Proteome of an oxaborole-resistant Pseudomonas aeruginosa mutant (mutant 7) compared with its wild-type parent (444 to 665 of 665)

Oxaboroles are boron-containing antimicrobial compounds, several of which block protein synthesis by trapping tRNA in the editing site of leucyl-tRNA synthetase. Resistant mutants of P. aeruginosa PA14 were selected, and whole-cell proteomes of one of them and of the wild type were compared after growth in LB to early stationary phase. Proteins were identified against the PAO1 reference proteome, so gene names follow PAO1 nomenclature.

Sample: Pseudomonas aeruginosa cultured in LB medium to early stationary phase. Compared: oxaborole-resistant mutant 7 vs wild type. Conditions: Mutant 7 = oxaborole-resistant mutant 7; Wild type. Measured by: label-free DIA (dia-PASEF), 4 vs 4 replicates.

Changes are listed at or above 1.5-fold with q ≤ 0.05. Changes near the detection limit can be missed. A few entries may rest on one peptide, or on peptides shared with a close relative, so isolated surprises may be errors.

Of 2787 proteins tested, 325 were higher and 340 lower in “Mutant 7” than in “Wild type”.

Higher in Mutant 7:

| symbol | description | fold |
| --- | --- | --- |
| pchF | Pyochelin synthetase PchF | 1.7-fold |
| PA3852 | GST N-terminal domain-containing protein | 1.7-fold |
| PA0941 | Thioredoxin-like fold domain-containing protein | 1.7-fold |
| PA4717 | Neutral zinc metallopeptidase | 1.7-fold |
| PA4955 | HDOD domain-containing protein | 1.7-fold |
| PA1604 | Solute-binding protein family 3/N-terminal domain-containing protein | 1.7-fold |
| cmk | Cytidylate kinase | 1.7-fold |
| PA4899 | Probable aldehyde dehydrogenase | 1.7-fold |
| PA3859 | Carboxylesterase | 1.7-fold |
| gap | Glyceraldehyde-3-phosphate dehydrogenase | 1.7-fold |
| PA4872 | Oxaloacetate decarboxylase | 1.7-fold |
| fpvR | FpvR | 1.7-fold |
| PA1136 | Probable transcriptional regulator | 1.7-fold |
| PA4180 | Probable acetolactate synthase large subunit | 1.7-fold |
| PA3717 | Peptidyl-prolyl cis-trans isomerase | 1.7-fold |
| PA5186 | Probable iron-containing alcohol dehydrogenase | 1.7-fold |
| estX | EstX | 1.7-fold |
| PA4718 | Preprotein translocase subunit SecD | 1.7-fold |
| PA3662 | Uncharacterized protein | 1.6-fold |
| PA4787 | Probable transcriptional regulator | 1.6-fold |
| bifA | cyclic-guanylate-specific phosphodiesterase | 1.6-fold |
| PA1132 | Lipoprotein | 1.6-fold |
| sucB | Dihydrolipoyllysine-residue succinyltransferase component of 2-oxoglutarate dehydrogenase complex | 1.6-fold |
| PA0128 | Alkylphosphonate utilization protein | 1.6-fold |
| gph1 | Phosphoglycolate phosphatase 1 | 1.6-fold |
| pyrG | CTP synthase | 1.6-fold |
| nirS | Nitrite reductase | 1.6-fold |
| mtgA | Biosynthetic peptidoglycan transglycosylase | 1.6-fold |
| PA3675 | DUF4197 domain-containing protein | 1.6-fold |
| folC | tetrahydrofolate synthase | 1.6-fold |
| PA4719 | Probable transporter | 1.6-fold |
| mreB | Cell shape-determining protein MreB | 1.6-fold |
| pchE | Pyochelin synthetase PchE | 1.6-fold |
| PA0317 | FAD-binding PCMH-type domain-containing protein | 1.6-fold |
| PA0225 | Probable transcriptional regulator | 1.6-fold |
| PA3753 | Uncharacterized protein PA3753 | 1.6-fold |
| PA1807 | Probable ATP-binding component of ABC transporter | 1.6-fold |
| PA4475 | CN hydrolase domain-containing protein | 1.6-fold |
| rpmI | Large ribosomal subunit protein bL35 | 1.6-fold |
| PA0181 | Probable transcriptional regulator | 1.6-fold |
| wbpY | Glycosyltransferase WbpY | 1.6-fold |
| pyrC' | Dihydroorotase-like protein | 1.6-fold |
| pepA | Cytosol aminopeptidase | 1.6-fold |
| speD | S-adenosylmethionine decarboxylase proenzyme | 1.6-fold |
| waaF | lipopolysaccharide heptosyltransferase II | 1.6-fold |
| psd | Phosphatidylserine decarboxylase proenzyme | 1.6-fold |
| PA1203 | Peroxiredoxin | 1.6-fold |
| thiO | Glycine oxidase | 1.6-fold |
| PA4506 | Probable ATP-binding component of ABC dipeptide transporter | 1.6-fold |
| PA5445 | Probable coenzyme A transferase | 1.6-fold |
| pyrD | Dihydroorotate dehydrogenase (quinone) | 1.6-fold |
| PA0250 | CBS domain-containing protein | 1.6-fold |
| PA3613 | Xylulose 5-phosphate/Fructose 6-phosphate phosphoketolase N-terminal domain-containing protein | 1.6-fold |
| PA3836 | ABC transporter substrate-binding protein | 1.6-fold |
| murG | UDP-N-acetylglucosamine--N-acetylmuramyl-(pentapeptide) pyrophosphoryl-undecaprenol N-acetylglucosamine transferase | 1.6-fold |
| PA2332 | Probable transcriptional regulator | 1.6-fold |
| aspC | Aspartate aminotransferase | 1.6-fold |
| PA3896 | Probable 2-hydroxyacid dehydrogenase | 1.6-fold |
| rpsO | Small ribosomal subunit protein uS15 | 1.6-fold |
| PA5291 | Probable choline transporter | 1.6-fold |
| PA3614 | MBL fold metallo-hydrolase | 1.6-fold |
| gcvT | Aminomethyltransferase | 1.6-fold |
| sseA | Probable 3-mercaptopyruvate sulfurtransferase | 1.6-fold |
| nqrC | Na(+)-translocating NADH-quinone reductase subunit C | 1.6-fold |
| rpmB | Large ribosomal subunit protein bL28 | 1.6-fold |
| pchD | Pyochelin synthase PchD | 1.5-fold |
| nadA | Quinolinate synthase | 1.5-fold |
| PA1122 | Peptide deformylase | 1.5-fold |
| PA1622 | Probable hydrolase | 1.5-fold |
| PA3017 | Universal stress protein | 1.5-fold |
| murF | UDP-N-acetylmuramoyl-tripeptide--D-alanyl-D-alanine ligase | 1.5-fold |
| hisH1 | Imidazole glycerol phosphate synthase subunit HisH 1 | 1.5-fold |
| cysK | Cysteine synthase | 1.5-fold |
| dcd | dCTP deaminase | 1.5-fold |
| PA1677 | Isochorismatase-like domain-containing protein | 1.5-fold |
| PA4198 | Probable AMP-binding enzyme | 1.5-fold |
| PA4974 | Probable outer membrane protein | 1.5-fold |
| purK | N5-carboxyaminoimidazole ribonucleotide synthase | 1.5-fold |
| nuoB | NADH-quinone oxidoreductase subunit B | 1.5-fold |
| PA3205 | LTXXQ domain protein | 1.5-fold |
| PA4461 | Lipopolysaccharide export system ATP-binding protein LptB | 1.5-fold |
| ftsH | ATP-dependent zinc metalloprotease FtsH | 1.5-fold |
| tal | Transaldolase | 1.5-fold |
| gpsA | Glycerol-3-phosphate dehydrogenase [NAD(P)+] | 1.5-fold |
| rplD | Large ribosomal subunit protein uL4 | 1.5-fold |
| PA1549 | Probable cation-transporting P-type ATPase | 1.5-fold |
| PA3047 | Probable D-alanyl-D-alanine carboxypeptidase | 1.5-fold |
| soj | Chromosome partitioning protein Soj | 1.5-fold |
| nuoL | NADH-quinone oxidoreductase subunit L | 1.5-fold |
| PA0356 | HDOD domain-containing protein | 1.5-fold |
| nusG | Transcription termination/antitermination protein NusG | 1.5-fold |
| dgt2 | Deoxyguanosinetriphosphate triphosphohydrolase-like protein | 1.5-fold |

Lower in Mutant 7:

| symbol | protein name | fold |
| --- | --- | --- |
| rhlC | Rhamnosyltransferase 2 | 1.8-fold |
| tolR | Tol-Pal system protein TolR | 1.8-fold |
| PA5269 | Uncharacterized protein | 1.8-fold |
| trxB2 | Thioredoxin reductase | 1.8-fold |
| PA4916 | Nudix hydrolase domain-containing protein | 1.8-fold |
| PA0906 | Probable transcriptional regulator | 1.8-fold |
| PA2033 | FAD-binding FR-type domain-containing protein | 1.8-fold |
| PA1941 | Cytochrome c domain-containing protein | 1.8-fold |
| PA4679 | Protein TonB | 1.8-fold |
| PA3678 | Probable transcriptional regulator | 1.8-fold |
| rimM | Ribosome maturation factor RimM | 1.8-fold |
| PA1228 | Uncharacterized protein | 1.8-fold |
| PA2366 | Uricase PuuD | 1.8-fold |
| PA1627 | Pyruvate dehydrogenase complex repressor | 1.8-fold |
| PA1287 | Glutathione peroxidase | 1.8-fold |
| glgE | Alpha-1,4-glucan:maltose-1-phosphate maltosyltransferase | 1.8-fold |
| PA4200 | Metallo-beta-lactamase domain-containing protein | 1.8-fold |
| liuR | Regulator of liu genes | 1.8-fold |
| PA1760 | Probable transcriptional regulator | 1.8-fold |
| PA3021 | Lysozyme inhibitor LprI N-terminal domain-containing protein | 1.8-fold |
| PA4851 | Zinc finger/thioredoxin putative domain-containing protein | 1.7-fold |
| rnfE | Ion-translocating oxidoreductase complex subunit E | 1.7-fold |
| pqsH | 2-heptyl-3-hydroxy-4(1H)-quinolone synthase | 1.7-fold |
| oprE | Anaerobically-induced outer membrane porin OprE | 1.7-fold |
| cbpA | cAMP-binding protein A | 1.7-fold |
| PA5505 | Probable TonB-dependent receptor | 1.7-fold |
| PA1995 | MmcQ/YjbR family DNA-binding protein | 1.7-fold |
| PA4069 | dTDP-4-dehydrorhamnose reductase | 1.7-fold |
| PA1933 | Probable hydroxylase large subunit | 1.7-fold |
| cmaX | Divalent cation transporter CmaX | 1.7-fold |
| katE | Catalase HPII | 1.7-fold |
| PA3564 | Uncharacterized protein | 1.7-fold |
| pyrH | Uridylate kinase | 1.7-fold |
| PA0462 | Putative ATP-dependent zinc protease domain-containing protein | 1.7-fold |
| PA3908 | Immunity protein 52 domain-containing protein | 1.7-fold |
| PA3329 | Phthiocerol/phthiodiolone dimycocerosyl transferase | 1.7-fold |
| impA | Immunomodulating metalloprotease | 1.7-fold |
| prtR | HTH-type transcriptional regulator PrtR | 1.7-fold |
| PA3785 | Copper chaperone PCu(A)C | 1.7-fold |
| ahcY | Adenosylhomocysteinase | 1.7-fold |
| PA2345 | FAD/NAD(P)-binding domain-containing protein | 1.7-fold |
| PA0820 | HNH domain-containing protein | 1.7-fold |
| PA1745 | Lipoprotein | 1.7-fold |
| PA2662 | Short-chain dehydrogenase | 1.7-fold |
| dhcA | 3-oxoadipate CoA-transferase | 1.7-fold |
| PA1324 | Carboxypeptidase regulatory-like domain-containing protein | 1.7-fold |
| PA0269 | Carboxymuconolactone decarboxylase-like domain-containing protein | 1.7-fold |
| hisS | Histidine--tRNA ligase | 1.7-fold |
| osmC | Osmotically inducible protein OsmC | 1.7-fold |
| PA0788 | peptidoglycan glycosyltransferase | 1.7-fold |
| sdhE | FAD assembly factor SdhE | 1.7-fold |
| bauC | Malonate-semialdehyde dehydrogenase | 1.7-fold |
| clpV1 | AAA+ ATPase ClpV1 | 1.7-fold |
| PA1896 | Uncharacterized protein | 1.7-fold |
| iscU | Iron-sulfur cluster assembly scaffold protein IscU | 1.6-fold |
| PA3190 | Probable binding protein component of ABC sugar transporter | 1.6-fold |
| xcpV | Type II secretion system protein I | 1.6-fold |
| PA3004 | S-methyl-5'-thioinosine phosphorylase | 1.6-fold |
| rhlR | HTH-type quorum-sensing regulator RhlR | 1.6-fold |
| PA0444 | N-carbamoyl-beta-alanine amidohydrolase | 1.6-fold |
| cds1 | L-cysteine desulfhydrase Cds1 | 1.6-fold |
| PA4362 | Saccharopine dehydrogenase NADP binding domain-containing protein | 1.6-fold |
| PA3535 | Probable serine protease | 1.6-fold |
| PA3330 | Probable short chain dehydrogenase | 1.6-fold |
| kefB | Glutathione-regulated potassium-efflux system protein KefB | 1.6-fold |
| PA4357 | Transcriptional regulator HTH-type FeoC domain-containing protein | 1.6-fold |
| spuE | Spermidine-binding periplasmic protein SpuE | 1.6-fold |
| PA1790 | tRNA-(Ms[2]io[6]A)-hydroxylase | 1.6-fold |
| PA5313 | Probable pyridoxal-dependent aminotransferase | 1.6-fold |
| PA0588 | PrkA AAA domain-containing protein | 1.6-fold |
| brlR | Transcriptional regulator BrlR | 1.6-fold |
| PA4394 | Small-conductance mechanosensitive channel | 1.6-fold |
| speC | ornithine decarboxylase | 1.6-fold |
| np20 | Transcriptional regulator np20 | 1.6-fold |
| phaC2 | Poly(3-hydroxyalkanoic acid) synthase 2 | 1.6-fold |
| PA3612 | DUF3820 family protein | 1.6-fold |
| metF | Methylenetetrahydrofolate reductase | 1.6-fold |
| cynR | Transcriptional regulator CynR | 1.6-fold |
| PA0781 | TonB-dependent receptor | 1.6-fold |
| PA3328 | Probable FAD-dependent monooxygenase | 1.6-fold |
| fliM | Flagellar motor switch protein FliM | 1.6-fold |
| PA1728 | Regulator of ribonuclease activity B domain-containing protein | 1.6-fold |
| PA0388 | DUF4426 domain-containing protein | 1.6-fold |
| PA2433 | Secreted protein | 1.6-fold |
| davD | Glutarate-semialdehyde dehydrogenase | 1.6-fold |
| PA3949 | TIGR03862 family flavoprotein | 1.6-fold |
| PA0505 | Pyrroloquinoline quinone biosynthesis protein PqqE | 1.6-fold |
| fabA | 3-hydroxydecanoyl-[acyl-carrier-protein] dehydratase | 1.6-fold |
| fdhE | Protein FdhE homolog | 1.6-fold |
| PA3883 | Probable short-chain dehydrogenase | 1.6-fold |
| PA0495 | Carboxyltransferase domain-containing protein | 1.6-fold |
| PA3415 | Dihydrolipoamide acetyltransferase component of pyruvate dehydrogenase complex | 1.6-fold |
| PA4058 | Lipoprotein | 1.6-fold |
| PA2800 | VacJ family lipoprotein | 1.6-fold |
| nqrA | Na(+)-translocating NADH-quinone reductase subunit A | 1.6-fold |
| PA0178 | Chemotaxis protein CheA | 1.6-fold |
| aguB | N-carbamoylputrescine amidohydrolase | 1.6-fold |
| fabH | Beta-ketoacyl-[acyl-carrier-protein] synthase III | 1.6-fold |
| PA4606 | Carbon starvation protein A | 1.6-fold |
| PA5004 | Probable glycosyl transferase | 1.6-fold |
| PA0423 | UPF0312 protein PA0423 | 1.6-fold |
| PA5498 | High-affinity zinc uptake system protein ZnuA | 1.6-fold |
| rne | Ribonuclease E | 1.6-fold |
| map | Methionine aminopeptidase | 1.6-fold |
| PA3808 | Uncharacterized protein PA3808 | 1.6-fold |
| fliC | B-type flagellin | 1.5-fold |
| PA4278 | SPOR domain-containing protein | 1.5-fold |
| sstT | Serine/threonine transporter SstT | 1.5-fold |
| nalC | NalC | 1.5-fold |
| tilS | tRNA(Ile)-lysidine synthase | 1.5-fold |
| PA4785 | Probable acyl-CoA thiolase | 1.5-fold |
| era | GTPase Era | 1.5-fold |
| cobH | Precorrin-8X methylmutase | 1.5-fold |
| PA3677 | Probable Resistance-Nodulation-Cell Division (RND) efflux membrane fusion protein | 1.5-fold |
| trhO | tRNA uridine(34) hydroxylase | 1.5-fold |
| gltP | Probable proton/glutamate-aspartate symporter | 1.5-fold |
| PA3023 | Probable lipid kinase YegS-like | 1.5-fold |
| dauB | NAD(P)H-dependent anabolic L-arginine dehydrogenase DauB | 1.5-fold |
| PA1837 | DUF934 domain-containing protein | 1.5-fold |
| PA1579 | Uncharacterized protein PA1579 | 1.5-fold |
| fabD | Malonyl CoA-acyl carrier protein transacylase | 1.5-fold |
| PA3920 | Probable metal transporting P-type ATPase | 1.5-fold |
| PA0549 | Uncharacterized protein | 1.5-fold |
| PA0372 | Probable zinc protease | 1.5-fold |
| metY | Homocysteine synthase | 1.5-fold |
| adk | Adenylate kinase | 1.5-fold |
| ssb | Single-stranded DNA-binding protein | 1.5-fold |
| wspA | Probable chemotaxis transducer | 1.5-fold |
| PA3995 | Probable transcriptional regulator | 1.5-fold |
| motD | MotD | 1.5-fold |